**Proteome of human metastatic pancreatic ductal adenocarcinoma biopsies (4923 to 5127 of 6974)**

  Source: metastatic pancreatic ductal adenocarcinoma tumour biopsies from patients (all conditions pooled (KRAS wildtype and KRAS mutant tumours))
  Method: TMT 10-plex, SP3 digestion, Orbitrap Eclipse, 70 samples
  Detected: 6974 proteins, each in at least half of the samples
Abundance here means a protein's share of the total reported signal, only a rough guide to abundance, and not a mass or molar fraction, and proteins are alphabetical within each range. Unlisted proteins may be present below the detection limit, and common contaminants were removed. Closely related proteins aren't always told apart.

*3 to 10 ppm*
{"gene name": "AAAS", "protein id": "Q9NRG9", "protein": "Aladin"}
{"gene name": "AASDHPPT", "protein id": "Q9NRN7", "protein": "L-aminoadipate-semialdehyde dehydrogenase-phosphopantetheinyl transferase"}
{"gene name": "ABCB10", "protein id": "Q9NRK6", "protein": "ATP-binding cassette sub-family B member 10, mitochondrial"}
{"gene name": "ACTN3", "protein id": "Q08043", "protein": "Alpha-actinin-3"}
{"gene name": "AFTPH", "protein id": "Q6ULP2", "protein": "Aftiphilin"}
{"gene name": "ALG12", "protein id": "Q9BV10", "protein": "Dol-P-Man:Man(7)GlcNAc(2)-PP-Dol alpha-1,6-mannosyltransferase"}
{"gene name": "AMFR", "protein id": "Q9UKV5", "protein": "E3 ubiquitin-protein ligase AMFR"}
{"gene name": "ANAPC7", "protein id": "Q9UJX3", "protein": "Anaphase-promoting complex subunit 7"}
{"gene name": "APBA1", "protein id": "Q02410", "protein": "Amyloid-beta A4 precursor protein-binding family A member 1"}
{"gene name": "APOBEC3G", "protein id": "Q9HC16", "protein": "DNA dC->dU-editing enzyme APOBEC-3G"}
{"gene name": "ARHGAP21", "protein id": "Q5T5U3", "protein": "Rho GTPase-activating protein 21"}
{"gene name": "ARHGAP29", "protein id": "Q52LW3", "protein": "Rho GTPase-activating protein 29"}
{"gene name": "ARHGEF40", "protein id": "Q8TER5", "protein": "Rho guanine nucleotide exchange factor 40"}
{"gene name": "ARID4B", "protein id": "Q4LE39", "protein": "AT-rich interactive domain-containing protein 4B"}
{"gene name": "ASPSCR1", "protein id": "Q9BZE9", "protein": "Tether containing UBX domain for GLUT4"}
{"gene name": "ATM", "protein id": "Q13315", "protein": "Serine-protein kinase ATM"}
{"gene name": "ATP11C", "protein id": "Q8NB49", "protein": "Phospholipid-transporting ATPase IG"}
{"gene name": "B4GALT5", "protein id": "O43286", "protein": "Beta-1,4-galactosyltransferase 5"}
{"gene name": "BABAM2", "protein id": "Q9NXR7", "protein": "BRISC and BRCA1-A complex member 2"}
{"gene name": "BRD8", "protein id": "Q9H0E9", "protein": "Bromodomain-containing protein 8"}
{"gene name": "BRK1", "protein id": "Q8WUW1", "protein": "Protein BRICK1"}
{"gene name": "CAPN7", "protein id": "Q9Y6W3", "protein": "Calpain-7"}
{"gene name": "CCNT1", "protein id": "O60563", "protein": "Cyclin-T1"}
{"gene name": "CD177", "protein id": "Q8N6Q3", "protein": "CD177 antigen"}
{"gene name": "CDC42EP1", "protein id": "Q00587", "protein": "Cdc42 effector protein 1"}
{"gene name": "CDHR2", "protein id": "Q9BYE9", "protein": "Cadherin-related family member 2"}
{"gene name": "CDK16", "protein id": "Q00536", "protein": "Cyclin-dependent kinase 16"}
{"gene name": "CDK2", "protein id": "P24941", "protein": "Cyclin-dependent kinase 2"}
{"gene name": "CDKN1B", "protein id": "P46527", "protein": "Cyclin-dependent kinase inhibitor 1B"}
{"gene name": "CDYL", "protein id": "Q9Y232", "protein": "Chromodomain Y-like protein"}
{"gene name": "CES3", "protein id": "Q6UWW8", "protein": "Carboxylesterase 3"}
{"gene name": "CHP1", "protein id": "Q99653", "protein": "Calcineurin B homologous protein 1"}
{"gene name": "CMC2", "protein id": "Q9NRP2", "protein": "COX assembly mitochondrial protein 2 homolog"}
{"gene name": "COG3", "protein id": "Q96JB2", "protein": "Conserved oligomeric Golgi complex subunit 3"}
{"gene name": "COL10A1", "protein id": "Q03692", "protein": "Collagen alpha-1(X) chain"}
{"gene name": "COPE", "protein id": "O14579", "protein": "Coatomer subunit epsilon"}
{"gene name": "COQ9", "protein id": "O75208", "protein": "Ubiquinone biosynthesis protein COQ9, mitochondrial"}
{"gene name": "CPNE8", "protein id": "Q86YQ8", "protein": "Copine-8"}
{"gene name": "CREG1", "protein id": "O75629", "protein": "Protein CREG1"}
{"gene name": "CRYAB", "protein id": "P02511", "protein": "Alpha-crystallin B chain"}
{"gene name": "CTBP1", "protein id": "Q13363", "protein": "C-terminal-binding protein 1"}
{"gene name": "CTDSPL2", "protein id": "Q05D32", "protein": "CTD small phosphatase-like protein 2"}
{"gene name": "CTLA4", "protein id": "P16410", "protein": "Cytotoxic T-lymphocyte protein 4"}
{"gene name": "DAGLB", "protein id": "Q8NCG7", "protein": "Diacylglycerol lipase-beta"}
{"gene name": "DCK", "protein id": "P27707", "protein": "Deoxycytidine kinase"}
{"gene name": "DDX31", "protein id": "Q9H8H2", "protein": "ATP-dependent DNA helicase DDX31"}
{"gene name": "DGAT1", "protein id": "O75907", "protein": "Diacylglycerol O-acyltransferase 1"}
{"gene name": "DHODH", "protein id": "Q02127", "protein": "Dihydroorotate dehydrogenase (quinone), mitochondrial"}
{"gene name": "DMAP1", "protein id": "Q9NPF5", "protein": "DNA methyltransferase 1-associated protein 1"}
{"gene name": "DNTTIP1", "protein id": "Q9H147", "protein": "Deoxynucleotidyltransferase terminal-interacting protein 1"}
{"gene name": "DPP8", "protein id": "Q6V1X1", "protein": "Dipeptidyl peptidase 8"}
{"gene name": "DTNBP1", "protein id": "Q96EV8", "protein": "Dysbindin"}
{"gene name": "DUOX2", "protein id": "Q9NRD8", "protein": "Dual oxidase 2"}
{"gene name": "DYNLL2", "protein id": "Q96FJ2", "protein": "Dynein light chain 2, cytoplasmic"}
{"gene name": "EARS2", "protein id": "Q5JPH6", "protein": "Nondiscriminating glutamyl-tRNA synthetase EARS2, mitochondrial"}
{"gene name": "ELF1", "protein id": "P32519", "protein": "ETS-related transcription factor Elf-1"}
{"gene name": "ELFN1", "protein id": "P0C7U0", "protein": "Protein ELFN1"}
{"gene name": "ELOC", "protein id": "Q15369", "protein": "Elongin-C"}
{"gene name": "EMC10", "protein id": "Q5UCC4", "protein": "ER membrane protein complex subunit 10"}
{"gene name": "ERCC3", "protein id": "P19447", "protein": "General transcription and DNA repair factor IIH helicase/translocase subunit XPB"}
{"gene name": "ETNPPL", "protein id": "Q8TBG4", "protein": "Ethanolamine-phosphate phospho-lyase"}
{"gene name": "EVA1A", "protein id": "Q9H8M9", "protein": "Protein eva-1 homolog A"}
{"gene name": "EVI2B", "protein id": "P34910", "protein": "Protein EVI2B"}
{"gene name": "EXOC3L4", "protein id": "Q17RC7", "protein": "Exocyst complex component 3-like protein 4"}
{"gene name": "EXOC6", "protein id": "Q8TAG9", "protein": "Exocyst complex component 6"}
{"gene name": "EXOSC4", "protein id": "Q9NPD3", "protein": "Exosome complex component RRP41"}
{"gene name": "FAM169A", "protein id": "Q9Y6X4", "protein": "Soluble lamin-associated protein of 75 kDa"}
{"gene name": "FIG4", "protein id": "Q92562", "protein": "Polyphosphoinositide phosphatase"}
{"gene name": "FKBP11", "protein id": "Q9NYL4", "protein": "Peptidyl-prolyl cis-trans isomerase FKBP11"}
{"gene name": "FOXO3", "protein id": "O43524", "protein": "Forkhead box protein O3"}
{"gene name": "GABARAP", "protein id": "O95166", "protein": "Gamma-aminobutyric acid receptor-associated protein"}
{"gene name": "GLRX5", "protein id": "Q86SX6", "protein": "Glutaredoxin-related protein 5, mitochondrial"}
{"gene name": "GLT8D1", "protein id": "Q68CQ7", "protein": "Glycosyltransferase 8 domain-containing protein 1"}
{"gene name": "GLUD2", "protein id": "P49448", "protein": "Glutamate dehydrogenase 2, mitochondrial"}
{"gene name": "GON7", "protein id": "Q9BXV9", "protein": "EKC/KEOPS complex subunit GON7"}
{"gene name": "GORASP1", "protein id": "Q9BQQ3", "protein": "Golgi reassembly-stacking protein 1"}
{"gene name": "GOSR1", "protein id": "O95249", "protein": "Golgi SNAP receptor complex member 1"}
{"gene name": "GUK1", "protein id": "Q16774", "protein": "Guanylate kinase"}
{"gene name": "GXYLT1", "protein id": "Q4G148", "protein": "Glucoside xylosyltransferase 1"}
{"gene name": "HBE1", "protein id": "P02100", "protein": "Hemoglobin subunit epsilon"}
{"gene name": "HEPH", "protein id": "Q9BQS7", "protein": "Hephaestin"}
{"gene name": "HLCS", "protein id": "P50747", "protein": "Biotin--protein ligase"}
{"gene name": "HMBS", "protein id": "P08397", "protein": "Porphobilinogen deaminase"}
{"gene name": "ICMT", "protein id": "O60725", "protein": "Protein-S-isoprenylcysteine O-methyltransferase"}
{"gene name": "IGFALS", "protein id": "P35858", "protein": "Insulin-like growth factor-binding protein complex acid labile subunit"}
{"gene name": "IGHD", "protein id": "P01880", "protein": "Immunoglobulin heavy constant delta"}
{"gene name": "IGHV2-70D", "protein id": "A0A0C4DH43", "protein": "Immunoglobulin heavy variable 2-70D"}
{"gene name": "IL6ST", "protein id": "P40189", "protein": "Interleukin-6 receptor subunit beta"}
{"gene name": "INTS1", "protein id": "Q8N201", "protein": "Integrator complex subunit 1"}
{"gene name": "IPO4", "protein id": "Q8TEX9", "protein": "Importin-4"}
{"gene name": "IREB2", "protein id": "P48200", "protein": "Iron-responsive element-binding protein 2"}
{"gene name": "IRF6", "protein id": "O14896", "protein": "Interferon regulatory factor 6"}
{"gene name": "ITIH5", "protein id": "Q86UX2", "protein": "Inter-alpha-trypsin inhibitor heavy chain H5"}
{"gene name": "ITPKC", "protein id": "Q96DU7", "protein": "Inositol-trisphosphate 3-kinase C"}
{"gene name": "KAT7", "protein id": "O95251", "protein": "Histone acetyltransferase KAT7"}
{"gene name": "KHNYN", "protein id": "O15037", "protein": "Protein KHNYN"}
{"gene name": "KIAA1143", "protein id": "Q96AT1", "protein": "Uncharacterized protein KIAA1143"}
{"gene name": "KIF11", "protein id": "P52732", "protein": "Kinesin-like protein KIF11"}
{"gene name": "KIF2C", "protein id": "Q99661", "protein": "Kinesin-like protein KIF2C"}
{"gene name": "KLHL41", "protein id": "O60662", "protein": "Kelch-like protein 41"}
{"gene name": "LILRB2", "protein id": "Q8N423", "protein": "Leukocyte immunoglobulin-like receptor subfamily B member 2"}
{"gene name": "LONP2", "protein id": "Q86WA8", "protein": "Lon protease homolog 2, peroxisomal"}
{"gene name": "MAMDC2", "protein id": "Q7Z304", "protein": "MAM domain-containing protein 2"}
{"gene name": "MAP2K4", "protein id": "P45985", "protein": "Dual specificity mitogen-activated protein kinase kinase 4"}
{"gene name": "METTL16", "protein id": "Q86W50", "protein": "RNA N(6)-adenosine-methyltransferase METTL16"}
{"gene name": "MFN1", "protein id": "Q8IWA4", "protein": "Mitofusin-1"}
{"gene name": "MRPL27", "protein id": "Q9P0M9", "protein": "Large ribosomal subunit protein bL27m"}
{"gene name": "MRPL57", "protein id": "Q9BQC6", "protein": "Large ribosomal subunit protein mL63"}
{"gene name": "MRPS6", "protein id": "P82932", "protein": "Small ribosomal subunit protein bS6m"}
{"gene name": "MRTFB", "protein id": "Q9ULH7", "protein": "Myocardin-related transcription factor B"}
{"gene name": "MSRB2", "protein id": "Q9Y3D2", "protein": "Methionine-R-sulfoxide reductase B2, mitochondrial"}
{"gene name": "MST1", "protein id": "P26927", "protein": "Hepatocyte growth factor-like protein"}
{"gene name": "MTFR1L", "protein id": "Q9H019", "protein": "Mitochondrial fission regulator 1-like"}
{"gene name": "MUC16", "protein id": "Q8WXI7", "protein": "Mucin-16"}
{"gene name": "MYOM1", "protein id": "P52179", "protein": "Myomesin-1"}
{"gene name": "MYOT", "protein id": "Q9UBF9", "protein": "Myotilin"}
{"gene name": "NDC1", "protein id": "Q9BTX1", "protein": "Nucleoporin NDC1"}
{"gene name": "NDUFA2", "protein id": "O43678", "protein": "NADH dehydrogenase [ubiquinone] 1 alpha subcomplex subunit 2"}
{"gene name": "NDUFA7", "protein id": "O95182", "protein": "NADH dehydrogenase [ubiquinone] 1 alpha subcomplex subunit 7"}
{"gene name": "NECTIN1", "protein id": "Q15223", "protein": "Nectin-1"}
{"gene name": "NELFB", "protein id": "Q8WX92", "protein": "Negative elongation factor B"}
{"gene name": "NFKBIZ", "protein id": "Q9BYH8", "protein": "NF-kappa-B inhibitor zeta"}
{"gene name": "NFXL1", "protein id": "Q6ZNB6", "protein": "NF-X1-type zinc finger protein NFXL1"}
{"gene name": "NKIRAS2", "protein id": "Q9NYR9", "protein": "NF-kappa-B inhibitor-interacting Ras-like protein 2"}
{"gene name": "NR3C1", "protein id": "P04150", "protein": "Glucocorticoid receptor"}
{"gene name": "NSMCE2", "protein id": "Q96MF7", "protein": "E3 SUMO-protein ligase NSE2"}
{"gene name": "NT5C", "protein id": "Q8TCD5", "protein": "5'(3')-deoxyribonucleotidase, cytosolic type"}
{"gene name": "NUDT3", "protein id": "O95989", "protein": "Diphosphoinositol polyphosphate phosphohydrolase 1"}
{"gene name": "NUP85", "protein id": "Q9BW27", "protein": "Nuclear pore complex protein Nup85"}
{"gene name": "OTUD6B", "protein id": "Q8N6M0", "protein": "Deubiquitinase OTUD6B"}
{"gene name": "PAM16", "protein id": "Q9Y3D7", "protein": "Mitochondrial import inner membrane translocase subunit TIM16"}
{"gene name": "PLEKHA2", "protein id": "Q9HB19", "protein": "Pleckstrin homology domain-containing family A member 2"}
{"gene name": "PLXNB1", "protein id": "O43157", "protein": "Plexin-B1"}
{"gene name": "PNKP", "protein id": "Q96T60", "protein": "Bifunctional polynucleotide phosphatase/kinase"}
{"gene name": "POLR1E", "protein id": "Q9GZS1", "protein": "DNA-directed RNA polymerase I subunit RPA49"}
{"gene name": "POLR3B", "protein id": "Q9NW08", "protein": "DNA-directed RNA polymerase III subunit RPC2"}
{"gene name": "PPCS", "protein id": "Q9HAB8", "protein": "Phosphopantothenate--cysteine ligase"}
{"gene name": "PPP1R12B", "protein id": "O60237", "protein": "Protein phosphatase 1 regulatory subunit 12B"}
{"gene name": "PRKRIP1", "protein id": "Q9H875", "protein": "PRKR-interacting protein 1"}
{"gene name": "PRODH", "protein id": "O43272", "protein": "Proline dehydrogenase 1, mitochondrial"}
{"gene name": "PRSS8", "protein id": "Q16651", "protein": "Prostasin"}
{"gene name": "PSEN2", "protein id": "P49810", "protein": "Presenilin-2"}
{"gene name": "PSTPIP2", "protein id": "Q9H939", "protein": "Proline-serine-threonine phosphatase-interacting protein 2"}
{"gene name": "PTGS1", "protein id": "P23219", "protein": "Prostaglandin G/H synthase 1"}
{"gene name": "PUM2", "protein id": "Q8TB72", "protein": "Pumilio homolog 2"}
{"gene name": "RABGAP1L", "protein id": "Q5R372", "protein": "Rab GTPase-activating protein 1-like"}
{"gene name": "RAD23A", "protein id": "P54725", "protein": "UV excision repair protein RAD23 homolog A"}
{"gene name": "RAP2C", "protein id": "Q9Y3L5", "protein": "Ras-related protein Rap-2c"}
{"gene name": "RB1", "protein id": "P06400", "protein": "Retinoblastoma-associated protein"}
{"gene name": "RHBDD2", "protein id": "Q6NTF9", "protein": "Rhomboid domain-containing protein 2"}
{"gene name": "RHOB", "protein id": "P62745", "protein": "Rho-related GTP-binding protein RhoB"}
{"gene name": "RNF31", "protein id": "Q96EP0", "protein": "E3 ubiquitin-protein ligase RNF31"}
{"gene name": "RNGTT", "protein id": "O60942", "protein": "mRNA-capping enzyme"}
{"gene name": "RPIA", "protein id": "P49247", "protein": "Ribose-5-phosphate isomerase"}
{"gene name": "RRP7A", "protein id": "Q9Y3A4", "protein": "Ribosomal RNA-processing protein 7 homolog A"}
{"gene name": "RTKN", "protein id": "Q9BST9", "protein": "Rhotekin"}
{"gene name": "SAP130", "protein id": "Q9H0E3", "protein": "Histone deacetylase complex subunit SAP130"}
{"gene name": "SDSL", "protein id": "Q96GA7", "protein": "Serine dehydratase-like"}
{"gene name": "SFXN5", "protein id": "Q8TD22", "protein": "Sideroflexin-5"}
{"gene name": "SIN3B", "protein id": "O75182", "protein": "Paired amphipathic helix protein Sin3b"}
{"gene name": "SIPA1L1", "protein id": "O43166", "protein": "Signal-induced proliferation-associated 1-like protein 1"}
{"gene name": "SLC16A2", "protein id": "P36021", "protein": "Monocarboxylate transporter 8"}
{"gene name": "SMAP2", "protein id": "Q8WU79", "protein": "Stromal membrane-associated protein 2"}
{"gene name": "SMPDL3A", "protein id": "Q92484", "protein": "Cyclic GMP-AMP phosphodiesterase SMPDL3A"}
{"gene name": "SNIP1", "protein id": "Q8TAD8", "protein": "Smad nuclear-interacting protein 1"}
{"gene name": "SPAG7", "protein id": "O75391", "protein": "Sperm-associated antigen 7"}
{"gene name": "SPINK4", "protein id": "O60575", "protein": "Serine protease inhibitor Kazal-type 4"}
{"gene name": "SPON1", "protein id": "Q9HCB6", "protein": "Spondin-1"}
{"gene name": "SREK1", "protein id": "Q8WXA9", "protein": "Splicing regulatory glutamine/lysine-rich protein 1"}
{"gene name": "SST", "protein id": "P61278", "protein": "Somatostatin"}
{"gene name": "SULT1E1", "protein id": "P49888", "protein": "Sulfotransferase 1E1"}
{"gene name": "SYF2", "protein id": "O95926", "protein": "Pre-mRNA-splicing factor SYF2"}
{"gene name": "SYNJ2", "protein id": "O15056", "protein": "Synaptojanin-2"}
{"gene name": "TACC2", "protein id": "O95359", "protein": "Transforming acidic coiled-coil-containing protein 2"}
{"gene name": "TASOR", "protein id": "Q9UK61", "protein": "Protein TASOR"}
{"gene name": "TBC1D8B", "protein id": "Q0IIM8", "protein": "TBC1 domain family member 8B"}
{"gene name": "TBCE", "protein id": "Q15813", "protein": "Tubulin-specific chaperone E"}
{"gene name": "TEX10", "protein id": "Q9NXF1", "protein": "Testis-expressed protein 10"}
{"gene name": "THBD", "protein id": "P07204", "protein": "Thrombomodulin"}
{"gene name": "THBS3", "protein id": "P49746", "protein": "Thrombospondin-3"}
{"gene name": "TMED1", "protein id": "Q13445", "protein": "Transmembrane emp24 domain-containing protein 1"}
{"gene name": "TMEM135", "protein id": "Q86UB9", "protein": "Transmembrane protein 135"}
{"gene name": "TNRC6B", "protein id": "Q9UPQ9", "protein": "Trinucleotide repeat-containing gene 6B protein"}
{"gene name": "TPPP", "protein id": "O94811", "protein": "Tubulin polymerization-promoting protein"}
{"gene name": "TRIM38", "protein id": "O00635", "protein": "E3 ubiquitin-protein ligase TRIM38"}
{"gene name": "TRPV2", "protein id": "Q9Y5S1", "protein": "Transient receptor potential cation channel subfamily V member 2"}
{"gene name": "TSEN34", "protein id": "Q9BSV6", "protein": "tRNA-splicing endonuclease subunit Sen34"}
{"gene name": "TTC27", "protein id": "Q6P3X3", "protein": "Tetratricopeptide repeat protein 27"}
{"gene name": "TTC4", "protein id": "O95801", "protein": "Tetratricopeptide repeat protein 4"}
{"gene name": "TUBB1", "protein id": "Q9H4B7", "protein": "Tubulin beta-1 chain"}
{"gene name": "TUBGCP2", "protein id": "Q9BSJ2", "protein": "Gamma-tubulin complex component 2"}
{"gene name": "TXNDC11", "protein id": "Q6PKC3", "protein": "Thioredoxin domain-containing protein 11"}
{"gene name": "TXNIP", "protein id": "Q9H3M7", "protein": "Thioredoxin-interacting protein"}
{"gene name": "UBA3", "protein id": "Q8TBC4", "protein": "NEDD8-activating enzyme E1 catalytic subunit"}
{"gene name": "UGT1A10", "protein id": "Q9HAW8", "protein": "UDP-glucuronosyltransferase 1A10"}
{"gene name": "UIMC1", "protein id": "Q96RL1", "protein": "BRCA1-A complex subunit RAP80"}
{"gene name": "USP11", "protein id": "P51784", "protein": "Ubiquitin carboxyl-terminal hydrolase 11"}
{"gene name": "USP19", "protein id": "O94966", "protein": "Ubiquitin carboxyl-terminal hydrolase 19"}
{"gene name": "UTP20", "protein id": "O75691", "protein": "Small subunit processome component 20 homolog"}
{"gene name": "VNN2", "protein id": "O95498", "protein": "Pantetheine hydrolase VNN2"}
{"gene name": "VPS13D", "protein id": "Q5THJ4", "protein": "Intermembrane lipid transfer protein VPS13D"}
{"gene name": "WDR48", "protein id": "Q8TAF3", "protein": "WD repeat-containing protein 48"}
{"gene name": "YEATS4", "protein id": "O95619", "protein": "YEATS domain-containing protein 4"}
{"gene name": "YJU2", "protein id": "Q9BW85", "protein": "Splicing factor YJU2"}
{"gene name": "ZNF148", "protein id": "Q9UQR1", "protein": "Zinc finger protein 148"}